## rsfS – Ribosomal silencing factor RsfS in Helicobacter pylori [Q9ZJJ8]

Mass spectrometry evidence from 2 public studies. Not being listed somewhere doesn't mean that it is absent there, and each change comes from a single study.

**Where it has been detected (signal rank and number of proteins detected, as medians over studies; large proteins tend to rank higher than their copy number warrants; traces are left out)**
- cultured cells; rank 430 of 1900 (2 studies, 290 to 560)

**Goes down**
- trypsin shaving vs no trypsin, 20 min, unfixed cells [shaving supernatant of live Helicobacter pylori strain J99 cells]: 1.9× (n=4)
- trypsin shaving vs no trypsin, 30 min, unfixed cells [shaving supernatant of live Helicobacter pylori strain J99 cells]: 1.6× (n=4)